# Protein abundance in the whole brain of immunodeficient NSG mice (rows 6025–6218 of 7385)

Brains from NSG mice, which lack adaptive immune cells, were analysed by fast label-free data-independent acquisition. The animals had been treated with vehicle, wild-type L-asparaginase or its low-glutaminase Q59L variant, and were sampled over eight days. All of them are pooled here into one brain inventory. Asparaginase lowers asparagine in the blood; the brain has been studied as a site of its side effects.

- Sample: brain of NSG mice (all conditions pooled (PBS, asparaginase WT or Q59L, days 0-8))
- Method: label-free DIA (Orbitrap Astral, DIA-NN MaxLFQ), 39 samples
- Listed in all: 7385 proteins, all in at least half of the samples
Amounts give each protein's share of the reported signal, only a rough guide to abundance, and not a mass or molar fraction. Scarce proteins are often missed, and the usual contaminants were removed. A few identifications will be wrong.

- Tmem9 Proton-transporting V-type ATPase complex assembly regulator TMEM9 — 9.8 ppm, seen in 36 of 39
- Adra1b Alpha-1B adrenergic receptor — 9.8 ppm, seen in 34 of 39
- Dph2 2-(3-amino-3-carboxypropyl)histidine synthase subunit 2 — 9.8 ppm
- Cep97 Centrosomal protein of 97 kDa — 9.8 ppm
- Zeb2 Zinc finger E-box-binding homeobox 2 — 9.7 ppm, seen in 36 of 39
- Mrc1 Macrophage mannose receptor 1 — 9.7 ppm, seen in 35 of 39
- Tcaf1 TRPM8 channel-associated factor 1 — 9.7 ppm, seen in 37 of 39
- Syne3 Nesprin-3 — 9.7 ppm, seen in 22 of 39
- Polr3a DNA-directed RNA polymerase subunit — 9.7 ppm, seen in 32 of 39
- Mid1ip1 Mid1-interacting protein 1 — 9.7 ppm, seen in 38 of 39
- Csmd1 CUB and sushi domain-containing protein 1 — 9.7 ppm, seen in 35 of 39
- Dock11 Dedicator of cytokinesis protein 11 — 9.7 ppm, seen in 37 of 39
- Ireb2 Iron-responsive element-binding protein 2 — 9.7 ppm, seen in 34 of 39
- Sanbr SANT and BTB domain regulator of class switch recombination — 9.7 ppm, seen in 38 of 39
- Limd1 LIM domain-containing protein 1 — 9.7 ppm, seen in 35 of 39
- Cant1 Soluble calcium-activated nucleotidase 1 — 9.7 ppm, seen in 28 of 39
- Ubr5 E3 ubiquitin-protein ligase UBR5 — 9.7 ppm, seen in 38 of 39
- Pik3c2a Phosphatidylinositol 4-phosphate 3-kinase C2 domain-containing subunit alpha — 9.7 ppm, seen in 38 of 39
- Fam171a1 Family with sequence similarity 171, member A1 — 9.6 ppm
- Bend6 BEN domain-containing protein 6 — 9.6 ppm, seen in 25 of 39
- Sorcs1 VPS10 domain-containing receptor SorCS1 — 9.6 ppm, seen in 38 of 39
- Mrps14 Small ribosomal subunit protein uS14m — 9.6 ppm, seen in 31 of 39
- Tnxb Tenascin XB — 9.6 ppm, seen in 25 of 39
- Acvr1 Activin receptor type-1 — 9.6 ppm, seen in 36 of 39
- Fnbp4 Formin-binding protein 4 — 9.6 ppm, seen in 32 of 39
- Pxmp2 Peroxisomal membrane protein 2 — 9.6 ppm, seen in 31 of 39
- Stn1 CST complex subunit STN1 — 9.6 ppm, seen in 36 of 39
- Mtif3 Translation initiation factor IF-3, mitochondrial — 9.6 ppm, seen in 30 of 39
- Tor1aip2 Torsin-1A-interacting protein 2 — 9.6 ppm, seen in 31 of 39
- Birc2 Baculoviral IAP repeat-containing protein 2 — 9.6 ppm, seen in 38 of 39
- Mfge8 Lactadherin — 9.6 ppm, seen in 38 of 39
- Phc3 Polyhomeotic-like protein 3 — 9.6 ppm, seen in 35 of 39
- Ulk1 Serine/threonine-protein kinase ULK1 — 9.5 ppm
- Hsd17b7 3-keto-steroid reductase/17-beta-hydroxysteroid dehydrogenase 7 — 9.5 ppm, seen in 36 of 39
- Brinp3 BMP/retinoic acid-inducible neural-specific protein 3 — 9.5 ppm, seen in 37 of 39
- Rnf121 E3 ubiquitin ligase Rnf121 — 9.5 ppm, seen in 38 of 39
- Nos1ap Carboxyl-terminal PDZ ligand of neuronal nitric oxide synthase protein — 9.5 ppm, seen in 37 of 39
- Ints11 Integrator complex subunit 11 — 9.5 ppm, seen in 36 of 39
- Zftraf1 Zinc finger TRAF-type-containing protein 1 — 9.5 ppm
- Stxbp2 Syntaxin-binding protein 2 — 9.5 ppm, seen in 38 of 39
- Abl1 Tyrosine-protein kinase ABL1 — 9.5 ppm, seen in 38 of 39
- Cyp27a1 Sterol 26-hydroxylase, mitochondrial — 9.5 ppm, seen in 29 of 39
- Optn Optineurin — 9.5 ppm, seen in 34 of 39
- Sike1 Suppressor of IKBKE 1 — 9.5 ppm, seen in 37 of 39
- Coch Cochlin — 9.5 ppm, seen in 34 of 39
- Rpl22l1 Ribosomal protein eL22-like 1 — 9.4 ppm
- Mgat5 Alpha-1,6-mannosylglycoprotein 6-beta-N-acetylglucosaminyltransferase A — 9.4 ppm, seen in 32 of 39
- Jpt1 Jupiter microtubule associated homolog 1 — 9.4 ppm, seen in 35 of 39
- Prmt2 Protein arginine N-methyltransferase 2 — 9.4 ppm, seen in 24 of 39
- Man2a1 Alpha-mannosidase 2 — 9.4 ppm, seen in 36 of 39
- Mapkapk2 MAP kinase-activated protein kinase 2 — 9.4 ppm, seen in 29 of 39
- Ace2 Angiotensin-converting enzyme 2 — 9.4 ppm, seen in 31 of 39
- Rnd2 Rho-related GTP-binding protein RhoN — 9.4 ppm, seen in 37 of 39
- Toe1 Target of EGR1 protein 1 — 9.4 ppm, seen in 37 of 39
- Olfml3 Olfactomedin-like protein 3 — 9.4 ppm, seen in 31 of 39
- Nadk NAD kinase — 9.4 ppm, seen in 32 of 39
- Mbl2 Mannose-binding protein C — 9.4 ppm, seen in 34 of 39
- Virma Protein virilizer homolog — 9.4 ppm, seen in 34 of 39
- Ctc1 CST complex subunit CTC1 — 9.4 ppm, seen in 31 of 39
- Cep250 Centrosome-associated protein CEP250 — 9.4 ppm, seen in 29 of 39
- Cyp20a1 Cytochrome P450 20A1 — 9.4 ppm, seen in 38 of 39
- Zdhhc14 Palmitoyltransferase ZDHHC14 — 9.4 ppm, seen in 35 of 39
- Sh3pxd2a SH3 and PX domain-containing protein 2A — 9.4 ppm, seen in 36 of 39
- Selenos Selenoprotein S — 9.4 ppm, seen in 38 of 39
- Unc5c Netrin receptor UNC5C — 9.3 ppm, seen in 36 of 39
- Mto1 5-taurinomethyluridine-[tRNA] synthase subunit MTO1, mitochondrial — 9.3 ppm, seen in 38 of 39
- Zmynd11 Zinc finger MYND domain-containing protein 11 — 9.3 ppm, seen in 36 of 39
- Cacna1c Voltage-dependent L-type calcium channel subunit alpha-1C — 9.3 ppm, seen in 38 of 39
- Vcpkmt Protein N-lysine methyltransferase METTL21D — 9.3 ppm, seen in 37 of 39
- Ahdc1 Transcription factor Gibbin — 9.3 ppm
- Tdp2 Tyrosyl-DNA phosphodiesterase 2 — 9.3 ppm, seen in 35 of 39
- Usp12 Ubiquitin carboxyl-terminal hydrolase 12 — 9.3 ppm
- Plekha2 Pleckstrin homology domain-containing family A member 2 — 9.3 ppm, seen in 35 of 39
- Nelfe Negative elongation factor E — 9.3 ppm, seen in 36 of 39
- Xkr4 XK-related protein 4 — 9.3 ppm, seen in 37 of 39
- Lrrk2 Leucine-rich repeat serine/threonine-protein kinase 2 — 9.3 ppm, seen in 38 of 39
- Fgd5 FYVE, RhoGEF and PH domain-containing protein 5 — 9.3 ppm, seen in 30 of 39
- Tox4 TOX high mobility group box family member 4 — 9.3 ppm, seen in 35 of 39
- Men1 Menin — 9.3 ppm, seen in 36 of 39
- Dhcr24 Delta(24)-sterol reductase — 9.2 ppm, seen in 33 of 39
- Dph5 Diphthine methyl ester synthase — 9.2 ppm
- Itga5 Integrin alpha-5 — 9.2 ppm, seen in 31 of 39
- Pkp2 Plakophilin-2 — 9.2 ppm, seen in 28 of 39
- Ppp4r1 Serine/threonine-protein phosphatase 4 regulatory subunit 1 — 9.2 ppm, seen in 33 of 39
- Vps37a Vacuolar protein sorting-associated protein 37A — 9.2 ppm
- Trim56 E3 ubiquitin-protein ligase TRIM56 — 9.2 ppm, seen in 35 of 39
- Tsfm Elongation factor Ts, mitochondrial — 9.2 ppm, seen in 38 of 39
- Kif3c Kinesin-like protein KIF3C — 9.2 ppm
- Hspbap1 HSPB1-associated protein 1 — 9.2 ppm, seen in 36 of 39
- Tmem201 Transmembrane protein 201 — 9.2 ppm
- Tpcn1 Two pore calcium channel protein 1 — 9.2 ppm, seen in 35 of 39
- Fkbp8 Peptidyl-prolyl cis-trans isomerase FKBP8 — 9.2 ppm, seen in 36 of 39
- Ppp1r10 Serine/threonine-protein phosphatase 1 regulatory subunit 10 — 9.2 ppm
- Lifr Leukemia inhibitory factor receptor — 9.2 ppm, seen in 35 of 39
- Gas2 Growth arrest-specific protein 2 — 9.2 ppm, seen in 31 of 39
- Entpd1 Ectonucleoside triphosphate diphosphohydrolase 1 — 9.2 ppm, seen in 31 of 39
- Ints5 Integrator complex subunit 5 — 9.1 ppm, seen in 36 of 39
- Nudt7 Peroxisomal coenzyme A diphosphatase NUDT7 — 9.1 ppm
- Nab2 NGFI-A-binding protein 2 — 9.1 ppm, seen in 36 of 39
- Bbs1 BBSome complex member BBS1 — 9.1 ppm, seen in 38 of 39
- Grpel2 GrpE protein homolog 2, mitochondrial — 9.1 ppm, seen in 31 of 39
- Itpkc Inositol-trisphosphate 3-kinase C — 9.1 ppm, seen in 28 of 39
- Nfic Nuclear factor 1 C-type — 9.1 ppm, seen in 35 of 39
- Dnajc12 DnaJ homolog subfamily C member 12 — 9.1 ppm, seen in 27 of 39
- Kdelr1 ER lumen protein-retaining receptor 1 — 9.1 ppm, seen in 37 of 39
- Inpp5b Type II inositol 1,4,5-trisphosphate 5-phosphatase — 9.1 ppm, seen in 38 of 39
- Nifk MKI67 FHA domain-interacting nucleolar phosphoprotein — 9.1 ppm, seen in 34 of 39
- Nr2c2 Nuclear receptor subfamily 2 group C member 2 — 9.1 ppm
- Ggt5 Glutathione hydrolase 5 proenzyme — 9.1 ppm, seen in 29 of 39
- Amz2 Archaemetzincin-2 — 9.1 ppm, seen in 35 of 39
- Pcdhgc5 Protocadherin gamma-C5 — 9.1 ppm, seen in 34 of 39
- Sesn3 Sestrin-3 — 9.1 ppm, seen in 37 of 39
- Grp Gastrin-releasing peptide — 9.1 ppm, seen in 29 of 39
- Ahsa2 Activator of 90 kDa heat shock protein ATPase homolog 2 — 9.1 ppm
- Camkmt Calmodulin-lysine N-methyltransferase — 9 ppm, seen in 35 of 39
- Klhl11 Kelch-like protein 11 — 9 ppm, seen in 38 of 39
- Rad50 DNA repair protein RAD50 — 9 ppm, seen in 37 of 39
- Wtap Pre-mRNA-splicing regulator WTAP — 9 ppm
- Surf6 Surfeit locus protein 6 — 9 ppm, seen in 38 of 39
- Dph1 2-(3-amino-3-carboxypropyl)histidine synthase subunit 1 — 9 ppm
- Abcg4 ATP-binding cassette subfamily G member 4 — 9 ppm, seen in 37 of 39
- Slc25a35 Solute carrier family 25 member 35 — 9 ppm, seen in 37 of 39
- Wdfy2 WD repeat and FYVE domain-containing protein 2 — 9 ppm, seen in 32 of 39
- Mfsd3 Major facilitator superfamily domain-containing protein 3 — 9 ppm, seen in 37 of 39
- Wac WW domain-containing adapter protein with coiled-coil — 9 ppm
- Ubxn2b UBX domain-containing protein 2B — 9 ppm, seen in 37 of 39
- Tesk1 Dual specificity testis-specific protein kinase 1 — 9 ppm, seen in 32 of 39
- Pdgfrb Platelet-derived growth factor receptor beta — 9 ppm, seen in 36 of 39
- Unk RING finger protein unkempt homolog — 9 ppm, seen in 36 of 39
- Pomk Protein O-mannose kinase — 9 ppm, seen in 33 of 39
- P4ha1 Prolyl 4-hydroxylase subunit alpha-1 — 9 ppm, seen in 32 of 39
- Slc24a3 Sodium/potassium/calcium exchanger 3 — 9 ppm, seen in 38 of 39
- Stard3nl STARD3 N-terminal-like protein — 9 ppm, seen in 31 of 39
- Prr12 Proline-rich protein 12 — 9 ppm, seen in 36 of 39
- Ece1 Endothelin-converting enzyme 1 — 8.9 ppm, seen in 34 of 39
- Ptpn13 Tyrosine-protein phosphatase non-receptor type 13 — 8.9 ppm, seen in 36 of 39
- Ces1b Carboxylic ester hydrolase — 8.9 ppm, seen in 27 of 39
- Depdc5 GATOR1 complex protein DEPDC5 — 8.9 ppm, seen in 37 of 39
- Dnmt3a DNA (cytosine-5)-methyltransferase 3A — 8.9 ppm, seen in 36 of 39
- Nelfa Negative elongation factor A — 8.9 ppm, seen in 28 of 39
- Slc35b2 Adenosine 3'-phospho 5'-phosphosulfate transporter 1 — 8.9 ppm, seen in 35 of 39
- Fbxo38 F-box only protein 38 — 8.9 ppm, seen in 37 of 39
- Rictor Rapamycin-insensitive companion of mTOR — 8.9 ppm, seen in 38 of 39
- Cdh5 Cadherin-5 — 8.9 ppm, seen in 30 of 39
- Gtf2h2 General transcription factor IIH subunit 2 — 8.9 ppm, seen in 38 of 39
- Slc5a6 Sodium-dependent multivitamin transporter — 8.9 ppm, seen in 37 of 39
- Gpam Glycerol-3-phosphate acyltransferase 1, mitochondrial — 8.9 ppm, seen in 37 of 39
- Lgals9 Galectin-9 — 8.9 ppm, seen in 30 of 39
- Dkk3 Dickkopf-related protein 3 — 8.9 ppm, seen in 34 of 39
- Ctdsp1 Carboxy-terminal domain RNA polymerase II polypeptide A small phosphatase 1 — 8.9 ppm, seen in 34 of 39
- Map4k5 Mitogen-activated protein kinase kinase kinase kinase 5 — 8.9 ppm, seen in 38 of 39
- Unc80 Protein unc-80 homolog — 8.9 ppm, seen in 36 of 39
- Prkg2 cGMP-dependent protein kinase 2 — 8.9 ppm, seen in 35 of 39
- Cda Cytidine deaminase — 8.9 ppm, seen in 30 of 39
- Hcn4 Potassium/sodium hyperpolarization-activated cyclic nucleotide-gated channel 4 — 8.8 ppm, seen in 36 of 39
- Islr Immunoglobulin superfamily containing leucine-rich repeat protein — 8.8 ppm, seen in 28 of 39
- Otud5 OTU domain-containing protein 5 — 8.8 ppm, seen in 30 of 39
- Mef2c Myocyte-specific enhancer factor 2C — 8.8 ppm, seen in 27 of 39
- Phka2 Phosphorylase b kinase regulatory subunit alpha, liver isoform — 8.8 ppm, seen in 36 of 39
- Golph3l Golgi phosphoprotein 3-like — 8.8 ppm, seen in 27 of 39
- Satb2 DNA-binding protein SATB2 — 8.8 ppm, seen in 28 of 39
- Setd2 Histone-lysine N-methyltransferase SETD2 — 8.8 ppm, seen in 33 of 39
- Bop1 Ribosome biogenesis protein BOP1 — 8.8 ppm
- C9 Complement component C9 — 8.8 ppm, seen in 26 of 39
- Kcnj9 G protein-activated inward rectifier potassium channel 3 — 8.8 ppm, seen in 37 of 39
- Unc79 Protein unc-79 homolog — 8.8 ppm, seen in 36 of 39
- Dnajc28 DnaJ homolog subfamily C member 28 — 8.8 ppm
- Rab11fip3 Rab11 family-interacting protein 3 — 8.7 ppm, seen in 25 of 39
- Vav1 Proto-oncogene vav — 8.7 ppm, seen in 32 of 39
- Oard1 ADP-ribose glycohydrolase OARD1 — 8.7 ppm, seen in 34 of 39
- Gorasp2 Golgi reassembly-stacking protein 2 — 8.7 ppm
- Arhgef10 Rho guanine nucleotide exchange factor 10 — 8.7 ppm, seen in 27 of 39
- Zmym2 Zinc finger MYM-type protein 2 — 8.7 ppm, seen in 38 of 39
- Btaf1 B-TFIID TATA-box binding protein associated factor 1 — 8.7 ppm, seen in 36 of 39
- Reln Reelin — 8.7 ppm
- Adcy6 Adenylate cyclase type 6 — 8.7 ppm, seen in 37 of 39
- Ppil4 Peptidyl-prolyl cis-trans isomerase-like 4 — 8.7 ppm, seen in 38 of 39
- Ogfod1 Prolyl 3-hydroxylase OGFOD1 — 8.7 ppm, seen in 33 of 39
- B3glct Beta-1,3-glucosyltransferase — 8.7 ppm
- Gramd1a Protein Aster-A — 8.7 ppm, seen in 37 of 39
- Q91WD4 UPF0415 protein C7orf25 homolog — 8.7 ppm
- Mapk11 Mitogen-activated protein kinase 11 — 8.7 ppm, seen in 37 of 39
- Cdh12 Cadherin-12 — 8.7 ppm, seen in 29 of 39
- Sult1a1 Sulfotransferase 1A1 — 8.7 ppm, seen in 36 of 39
- Smad3 Mothers against decapentaplegic homolog 3 — 8.7 ppm, seen in 30 of 39
- Mettl14 N(6)-adenosine-methyltransferase non-catalytic subunit METTL14 — 8.7 ppm, seen in 27 of 39
- Arhgap6 Rho GTPase-activating protein 6 — 8.7 ppm, seen in 31 of 39
- Serpina6 Corticosteroid-binding globulin — 8.7 ppm, seen in 38 of 39
- Ubxn4 UBX domain-containing protein 4 — 8.6 ppm, seen in 38 of 39
- Med4 Mediator of RNA polymerase II transcription subunit 4 — 8.6 ppm, seen in 36 of 39
- Snx14 Sorting nexin-14 — 8.6 ppm, seen in 36 of 39
- Pla2g4a Cytosolic phospholipase A2 — 8.6 ppm, seen in 29 of 39
- Gatad2a Transcriptional repressor p66 alpha — 8.6 ppm
- Med30 Mediator of RNA polymerase II transcription subunit 30 — 8.6 ppm